**Saccharomyces cerevisiae Protoheme IX farnesyltransferase, mitochondrial (COX10)**

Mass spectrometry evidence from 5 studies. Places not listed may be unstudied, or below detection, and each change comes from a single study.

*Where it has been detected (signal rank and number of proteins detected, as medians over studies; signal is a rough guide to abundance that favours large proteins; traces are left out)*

- cultured cells [rank 2200 of 4400 (3 studies, 1800 to 3300)]

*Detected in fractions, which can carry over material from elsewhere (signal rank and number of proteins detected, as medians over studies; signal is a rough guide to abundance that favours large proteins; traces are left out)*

- cultured cells, mitochondria [rank 800 of 2800 (1 study)]

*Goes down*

- mitochondria isolated from Saccharomyces cerevisiae YPH499 cells | 37 °C vs 23 °C in wild type | 1.8x (n=4)

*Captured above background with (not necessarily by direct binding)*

- streptavidin pull-downs of biotinylated proteins from isolated mitochondria of Saccharomyces cerevisiae | intermembrane space APEX vs no APEX, wild type | quantified only in WT IMS-APEX (n=4)